DDX24 ATP-dependent RNA helicase DDX24, Homo sapiens (entries 1 to 263 of 791)

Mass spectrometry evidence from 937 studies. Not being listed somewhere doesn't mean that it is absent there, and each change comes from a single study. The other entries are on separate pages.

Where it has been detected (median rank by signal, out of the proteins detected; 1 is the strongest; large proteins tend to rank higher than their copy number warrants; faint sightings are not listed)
K029A cells | no. 140 of 6600 (1 study)
RC-K8 cells | no. 310 of 7800 (1 study)
T2 cells | no. 260 of 4700 (1 study)
fibroblasts (Homo sapiens with Human betaherpesvirus 5) | no. 340 of 6900 (1 study)
MDA-MB-231-LM2 cells | no. 380 of 5600 (1 study)
MEL202 R625G-DEG cells | no. 460 of 7900 (1 study)
cultured breast cell line | no. 430 of 6900 (1 study)
OPM-2 cells | no. 500 of 8100 (1 study)
TEX cells | no. 480 of 6800 (1 study)
SNU-C5 cells (Homo sapiens with Escherichia coli) | no. 560 of 9100 (1 study)
NALM-6 cells | no. 530 of 8100 (1 study)
HaCaT cells (Homo sapiens with Human alphaherpesvirus 1) | no. 470 of 5800 (1 study)
SK-N-BE(2) cells (Homo sapiens with Human alphaherpesvirus 3) | no. 470 of 5600 (1 study)
LPS141 cells | no. 520 of 6600 (1 study)
JJN-3 cells | no. 590 of 8400 (1 study)
KYSE-270 cells | no. 600 of 8300 (1 study)
SNU-C5 cells | no. 600 of 8000 (1 study)
A549 cells (Homo sapiens with Human adenovirus C serotype 5) | no. 500 of 5600 (1 study)
LM2 cells | no. 610 of 7400 (1 study)
A549 cells (Homo sapiens with Simian adenovirus Y25 with Severe acute respiratory syndrome coronavirus 2) | no. 570 of 6400 (1 study)
KBM-7 cells | no. 630 of 7500 (1 study)
NCI-H929 cells | no. 680 of 8500 (1 study)
1BR3-hTERT cells | no. 650 of 7400 (1 study)
fibroblasts (Homo sapiens with human cytomegalovirus) | no. 620 of 6600 (1 study)
cancer cell lines | no. 640 of 6900 (2 studies, 540 to 750)
pancreatic neuroendocrine neoplasm | no. 660 of 7000 (1 study)
urothelial tumoroids | no. 490 of 3800 (1 study)
renal proximal tubular epithelial cells (Homo sapiens with BK polyomavirus) | no. 690 of 7500 (1 study)
urothelial cells (Homo sapiens with BK polyomavirus) | no. 700 of 7500 (1 study)
testis | no. 620 of 5700 (1 study)
ovarian clear cell carcinoma cells | no. 640 of 6100 (1 study)
HFFF-TERT fibroblasts (Homo sapiens with Human betaherpesvirus 5) | no. 690 of 7000 (2 studies, 680 to 700)
HFFF-TERT fibroblasts (Homo sapiens with human cytomegalovirus) | no. 630 of 5800 (1 study)
MOLT-4 cells | no. 630 of 5600 (2 studies, 560 to 690)
urothelial cells | no. 730 of 7500 (1 study)
renal proximal tubular epithelial cells | no. 730 of 7500 (1 study)
SU.86.86 cells | no. 760 of 7900 (1 study)
SF188 cells | no. 460 of 2800 (1 study)
HFFF2 cells (Homo sapiens with Human betaherpesvirus 5) | no. 740 of 6800 (1 study)
KCNR cells | no. 840 of 8700 (1 study)
PLB-985 cells | no. 690 of 5900 (1 study)
MCF7 and T47D cells | no. 790 of 7400 (1 study)
osteosarcoma cells | no. 770 of 7100 (1 study)
PEO1 cells | no. 730 of 6300 (1 study)
cervical squamous cell carcinoma cells | no. 750 of 6300 (1 study)
OV231 cells | no. 800 of 7200 (1 study)
OCI-Ly1 cells | no. 840 of 7900 (1 study)
JeKo-1 cells | no. 710 of 5500 (1 study)
KG-1a cells | no. 740 of 6000 (1 study)
Flp-In T-REx 293 cells | no. 870 of 8300 (1 study)
lymphoblastoid cells | no. 580 of 3600 (2 studies, 390 to 760)
451Lu cells | no. 610 of 4000 (1 study)
KG-1 cells | no. 750 of 6000 (1 study)
HMy2.C1R cells | no. 860 of 7700 (1 study)
Flp-In 293 cells | no. 880 of 7700 (1 study)
embryonic stem cells | no. 850 of 7100 (6 studies, 730 to 2700)
1321N1 cells | no. 1100 of 11000 (1 study)
SK-MEL-28 cells | no. 860 of 7000 (2 studies, 390 to 1300)
PSN1 cells | no. 970 of 8900 (1 study)
CD4+CCR6+ T cells | no. 730 of 5000 (1 study)
pericytes | no. 850 of 6500 (1 study)
giant cell tumor of bone cells | no. 880 of 7000 (1 study)
GP2d cells | no. 830 of 6200 (1 study)
KMS-34 cells | no. 730 of 4700 (1 study)
SD-1 cells | no. 810 of 5700 (1 study)
regulatory T cells | no. 600 of 3100 (1 study)
LP-1 cells | no. 990 of 8100 (1 study)
naive T cells | no. 820 of 5400 (1 study)
urothelial tumor cells | no. 690 of 3700 (1 study)
OMM2.3 cells | no. 650 of 3300 (1 study)
293T cells | no. 1000 of 7600 (1 study)
lymphoma cell lines | no. 1100 of 9100 (1 study)
A549-hACE2 cells (Homo sapiens with Severe acute respiratory syndrome coronavirus 2) | no. 950 of 6700 (1 study)
MCF7-TR cells | no. 650 of 3100 (1 study)
SIG-M5 cells | no. 890 of 5800 (1 study)
OV81.2 cells | no. 1000 of 7200 (1 study)
293T cells (Homo sapiens with Severe acute respiratory syndrome coronavirus 2) | no. 1000 of 7600 (1 study)
A549-hACE2 cells | no. 970 of 6700 (1 study)
Mono-Mac-6 cells | no. 920 of 6000 (1 study)
SUM159PT cells | no. 890 of 5600 (6 studies, 430 to 1900)
HCT116 cells | no. 880 of 5100 (34 studies, middle half 620 to 1300)
HaCaT cells | no. 1100 of 8400 (3 studies, 480 to 3800)
SW1990 cells | no. 1000 of 7000 (1 study)
cultured cancer cells | no. 1100 of 8300 (1 study)
BE(2)-C cells | no. 930 of 5400 (2 studies, 850 to 1000)
tumor | no. 1000 of 6200 (1 study)
NCI-H1568 cells | no. 1100 of 7200 (1 study)
Huh7 cells (Homo sapiens with Severe acute respiratory syndrome coronavirus 2) | no. 1000 of 5900 (2 studies, 900 to 1100)
fibroblasts (Homo sapiens with Murine respirovirus) | no. 1100 of 7300 (1 study)
OCI-AML5 cells | no. 1000 of 5900 (1 study)
HFF-1 cells (Homo sapiens with Human betaherpesvirus 5) | no. 940 of 5100 (1 study)
CD3+ T cells | no. 740 of 3100 (1 study)
MDA-MB-435 cells | no. 600 of 2000 (1 study)
CD4+ T cells | no. 960 of 5200 (4 studies, 720 to 1300)
T-ALL cells | no. 930 of 4800 (2 studies, 860 to 1000)
iPSC-derived neural cells | no. 1200 of 8300 (1 study)
conventional CD4+ T cells | no. 740 of 3000 (1 study)
HFFF-TERT fibroblasts | no. 1100 of 6900 (2 studies, 980 to 1300)
A549 cells (Homo sapiens with Influenza A virus) | no. 1300 of 8600 (3 studies, 660 to 2100)
SNU-423 cells | no. 1100 of 6600 (1 study)
ME-1 cells | no. 1000 of 5800 (1 study)
MM6 cells | no. 1100 of 5900 (1 study)
gastric cancer cell lines | no. 1200 of 7500 (1 study)
RKO cells | no. 1000 of 5200 (9 studies, middle half 990 to 1500)
CHP-212 cells | no. 610 of 1900 (1 study)
iPSC-derived neuronal cells | no. 1200 of 7600 (1 study)
OCI cells | no. 760 of 2900 (1 study)
HFFF-TERT fibroblasts (Homo sapiens with Vaccinia virus) | no. 1200 of 6900 (2 studies, 940 to 1400)
HK-2 cells (Homo sapiens with Severe acute respiratory syndrome coronavirus 2) | no. 930 of 4300 (1 study)
SCC13 cells | no. 940 of 4400 (1 study)
T cells | no. 920 of 4200 (6 studies, 320 to 2000)
tumor pericytes | no. 1100 of 5600 (1 study)
HL-60 cells | no. 1100 of 5500 (4 studies, 1000 to 1700)
ML-2 cells | no. 1100 of 5800 (1 study)
SEM cells | no. 1300 of 8100 (1 study)
N/TERT-1 keratinocytes | no. 1200 of 6900 (1 study)
Huh7 cells (Homo sapiens with MERS coronavirus) | no. 1200 of 6900 (1 study)
U937 cells | no. 1100 of 5400 (6 studies, 470 to 2200)
HAP1 cells | no. 1200 of 7000 (12 studies, middle half 550 to 1600)
T-REx-293 cells | no. 1200 of 7100 (2 studies, 1200 to 1300)
SKOV3-IP1 cells | no. 1200 of 6300 (1 study)
endometrium | no. 940 of 4000 (1 study)
MIA PaCa-2 cells | no. 1200 of 6100 (9 studies, middle half 930 to 1600)
Hep3B2.1-7 cells | no. 1200 of 6600 (1 study)
HEL92.1.7 cells | no. 1200 of 5800 (1 study)
RS4;11 cells | no. 1200 of 5800 (1 study)
GSC456 glioblastoma stem cells | no. 1300 of 7000 (1 study)
SW480 cells | no. 1200 of 6700 (8 studies, middle half 950 to 1600)
hESC-derived organoids | no. 1300 of 7200 (1 study)
Calu-3 cells (Homo sapiens with Severe acute respiratory syndrome coronavirus 2) | no. 1300 of 7400 (4 studies, 670 to 2300)
AC16 cells (Homo sapiens with Severe acute respiratory syndrome coronavirus 2) | no. 1000 of 4400 (1 study)
pericytes (Homo sapiens with Human immunodeficiency virus 1 with Severe acute respiratory syndrome coronavirus 2) | no. 1200 of 6500 (1 study)
TIG-3 cells | no. 1300 of 6700 (1 study)
SK-MEL-147 cells | no. 1400 of 8000 (1 study)
induced regulatory T cells | no. 940 of 3500 (1 study)
MRC-5 cells (Homo sapiens with Simian adenovirus Y25 with Severe acute respiratory syndrome coronavirus 2) | no. 1200 of 5900 (1 study)
head and neck squamous cell carcinoma tumor | no. 1500 of 9200 (1 study)
prostate cancer cells | no. 1400 of 7100 (3 studies, 830 to 1900)
U-87 MG cells | no. 1400 of 7400 (3 studies, 1300 to 1600)
A673 cells | no. 1300 of 5900 (2 studies, 880 to 1600)
BLM cells | no. 1400 of 7700 (1 study)
pericytes (Homo sapiens with Severe acute respiratory syndrome coronavirus 2) | no. 1300 of 6500 (1 study)
Ewing sarcoma xenograft tumors (Homo sapiens with Mus musculus) | no. 1200 of 5600 (1 study)
fibroblasts | no. 1400 of 7000 (4 studies, 1100 to 3000)
lung tumor | no. 1300 of 6600 (3 studies, 1300 to 2800)
MD55A3 cells | no. 1500 of 7700 (1 study)
CHME3 cells | no. 1000 of 3800 (1 study)
NCI-H2030 cells | no. 1300 of 5600 (2 studies, 880 to 1600)
activated CD4+ T cells | no. 980 of 3400 (1 study)
RPMI-8226 cells | no. 1300 of 6200 (2 studies, 1100 to 1500)
colon cancer cells | no. 1300 of 6100 (1 study)
SQ20B cells | no. 960 of 3200 (1 study)
pancreatic tumor | no. 1500 of 8200 (2 studies, 880 to 2200)
iPSC-derived cardiac cells | no. 1400 of 6800 (1 study)
memory T cells | no. 1300 of 5500 (1 study)
Calu-3 cells | no. 1500 of 7400 (2 studies, 740 to 2200)
LNCaP AI cells | no. 1400 of 6700 (1 study)
TT cells | no. 1600 of 8100 (1 study)
kidney tubular epithelial cells | no. 1700 of 9200 (1 study)
LS1034 cells | no. 1600 of 7900 (1 study)
LS180 cells | no. 1800 of 11000 (1 study)
embryoid bodies | no. 1500 of 7200 (1 study)
OCI-AML3 cells | no. 1200 of 4300 (3 studies, 860 to 1600)
Huh7 cells (Homo sapiens with SARS coronavirus) | no. 1400 of 6500 (1 study)
iPSC-derived cardioids | no. 1200 of 4600 (1 study)
A549 cells | no. 1400 of 6300 (26 studies, middle half 1100 to 1900)
HLE-B3 cells | no. 1200 of 4600 (1 study)
Ewing sarcoma cells | no. 1500 of 7300 (1 study)
luminal progenitor cells | no. 1400 of 5800 (1 study)
COR-L24 cells | no. 1700 of 8500 (1 study)
induced pluripotent stem cells | no. 1500 of 7300 (17 studies, middle half 1100 to 1700)
CD8+ CAR-T cells | no. 1400 of 6400 (1 study)
A549-ACE2 cells (Homo sapiens with Severe acute respiratory syndrome coronavirus 2) | no. 1400 of 5700 (3 studies, 650 to 1500)
pancreatic cancer cells | no. 1400 of 6300 (3 studies, 720 to 3000)
A549-ACE2 cells | no. 1400 of 5700 (3 studies, 700 to 1400)
A549-ACE2 cells (Homo sapiens with Severe acute respiratory syndrome-related coronavirus) | no. 1400 of 5700 (1 study)
OCI-AML2 cells | no. 1300 of 5200 (2 studies, 970 to 1700)
MAST109 cells | no. 1700 of 8700 (1 study)
mesangial cells | no. 1500 of 6800 (1 study)
WM239A cells | no. 1600 of 7200 (1 study)
MEG-01 cells | no. 1600 of 7300 (2 studies, 1500 to 1700)
PL-21 cells | no. 1400 of 5700 (1 study)
UPMD2 cells | no. 1100 of 3200 (1 study)
Hs 578T cells | no. 1400 of 5600 (2 studies, 1200 to 1600)
peripheral blood mononuclear cells | no. 1500 of 6100 (4 studies, 1000 to 2800)
SCC-25 cells | no. 1100 of 3300 (1 study)
UT-7 cells | no. 1400 of 5900 (1 study)
LNCaP cells | no. 1500 of 6000 (7 studies, 830 to 2800)
naive pluripotent stem cells | no. 1200 of 4300 (1 study)
liver metastasis | no. 1600 of 7000 (1 study)
KM12 cells | no. 1400 of 5500 (2 studies, 1200 to 1600)
foreskin fibroblasts | no. 1600 of 7200 (1 study)
Jurkat cells | no. 1400 of 5600 (19 studies, middle half 830 to 1900)
BPH1 cells | no. 760 of 1600 (1 study)
low-grade serous ovarian carcinoma cell lines | no. 1400 of 5500 (1 study)
SUP-T1 cells | no. 1100 of 3100 (1 study)
Burkitt lymphoma tumor | no. 1300 of 4900 (1 study)
CD8+ T cells | no. 990 of 2600 (3 studies, 900 to 1100)
trophectoderm-like cells | no. 1800 of 8600 (1 study)
U1 cells (Homo sapiens with Human immunodeficiency virus 1) | no. 1500 of 6400 (1 study)
SCaBER cells | no. 1400 of 5400 (1 study)
MOLM-13 cells | no. 1500 of 5800 (3 studies, 1500 to 2600)
MDA-MB-231 cells | no. 1300 of 4700 (31 studies, middle half 970 to 2200)
OVCAR-3 cells | no. 1800 of 8700 (2 studies, 960 to 2700)
THP-1 macrophages (Homo sapiens with Vaccinia virus) | no. 1700 of 7200 (1 study)
PNT1A cells | no. 1400 of 5300 (1 study)
EOL-1 cells | no. 1500 of 5900 (1 study)
HCCLM3 cells | no. 1500 of 5800 (1 study)
SET-2 cells | no. 1500 of 5900 (1 study)
THP-1 cells (Homo sapiens with Semliki Forest virus) | no. 1400 of 4900 (1 study)
CD4+ CAR-T cells | no. 1400 of 5100 (1 study)
HSMM-C3 cells | no. 1300 of 4100 (1 study)
OECM-1 cells | no. 1600 of 6700 (1 study)
SW480 and SW620 cells | no. 1200 of 3700 (1 study)
stem cell-derived cerebral organoids | no. 1500 of 5600 (1 study)
H460 cells | no. 1400 of 4800 (2 studies, 1000 to 1700)
mesenchymal stem cells | no. 1600 of 6300 (3 studies, 490 to 1700)
iPSC-derived neurons | no. 1600 of 6600 (5 studies, 1100 to 4300)
JSQ-3 cells | no. 1200 of 3300 (1 study)
Caco-2 cells | no. 1500 of 5200 (5 studies, 1400 to 2900)
neuroblastoma cells | no. 1000 of 2700 (2 studies, 1000 to 1100)
SK-N-SH cells (Homo sapiens with Severe acute respiratory syndrome coronavirus 2) | no. 1400 of 4600 (1 study)
Huh7 cells | no. 1700 of 7200 (11 studies, middle half 1400 to 2200)
ChiPS4 cells | no. 1300 of 3900 (1 study)
DU145 cells | no. 1600 of 6200 (2 studies, 1300 to 2000)
SK-MEL-239 cells | no. 1400 of 4700 (1 study)
Caco-2 cells (Homo sapiens with Severe acute respiratory syndrome coronavirus 2) | no. 1500 of 5100 (4 studies, 1100 to 2300)
MRC-5 cells | no. 1400 of 4700 (2 studies, 1200 to 1600)
Kasumi-1 cells | no. 1400 of 4500 (3 studies, 1000 to 1400)
breast | no. 1600 of 5900 (1 study)
HMC3 cells | no. 1900 of 8100 (2 studies, 1400 to 2300)
MCF10A cells | no. 1800 of 7200 (5 studies, 540 to 3200)
Ishikawa cells | no. 1700 of 6800 (1 study)
THP-1 cells | no. 1500 of 5500 (14 studies, middle half 1200 to 2200)
liver sinusoidal endothelial cells | no. 1700 of 6800 (1 study)
hCMEC/D3 cells | no. 1600 of 5500 (2 studies, 750 to 2300)
CD8+ T cell clones | no. 1100 of 2800 (1 study)
BT-549 cells | no. 1600 of 5900 (4 studies, 490 to 2100)
H4 cells | no. 1500 of 5100 (1 study)
HT-1080 cells | no. 1500 of 5000 (5 studies, 1000 to 2900)
HFFF2 cells | no. 1700 of 6700 (1 study)
A549 cells (Homo sapiens with Influenza B virus) | no. 1500 of 5300 (1 study)
DLD-1 cells | no. 1400 of 4200 (8 studies, middle half 1200 to 2200)
C1R cells | no. 1000 of 2200 (1 study)
osteoblasts | no. 1800 of 7100 (1 study)
cardiac organoids | no. 1700 of 6600 (1 study)
RMG-1 cells | no. 1100 of 2500 (1 study)
HT-29 cells | no. 1800 of 7100 (6 studies, 1500 to 4100)
T47D cells | no. 1500 of 5200 (6 studies, 360 to 2000)
T24 cells | no. 1600 of 5700 (3 studies, 840 to 2800)
EBC-1 cells | no. 1800 of 7100 (1 study)
iPSC-derived astrocytes (Homo sapiens with JC polyomavirus) | no. 1900 of 7600 (1 study)
neural stem cells | no. 2000 of 8400 (2 studies, 1400 to 2600)
LM3 cells | no. 1600 of 5300 (1 study)
BJ-5ta cells | no. 1800 of 6400 (1 study)
bone marrow plasma cells | no. 1500 of 4900 (2 studies, 1000 to 2000)
NB1 cells | no. 2000 of 8300 (2 studies, 630 to 3400)
SiHa cells (Homo sapiens with Human papillomavirus type 16) | no. 1400 of 3900 (1 study)
valve interstitial cells | no. 1900 of 7600 (1 study)
peripheral blood AML blasts | no. 1600 of 5500 (1 study)
PC-3 cells | no. 1800 of 6600 (8 studies, middle half 1500 to 2500)
U2OS cells | no. 1700 of 5900 (16 studies, middle half 1300 to 2600)
bladder cancer cell lines | no. 1600 of 4900 (1 study)